## Equus caballus HDHD5, cat eye syndrome chromosome region, candidate 5

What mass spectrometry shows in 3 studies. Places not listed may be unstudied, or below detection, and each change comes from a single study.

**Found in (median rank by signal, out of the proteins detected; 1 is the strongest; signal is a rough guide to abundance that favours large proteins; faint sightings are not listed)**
- left ventricle  no. 330 of 3600 (2 studies, 330 to 340)
- right ventricle  no. 400 of 4600 (1 study)
- right atrium  no. 450 of 3900 (2 studies)
- left atrium  no. 530 of 3100 (3 studies, 500 to 920)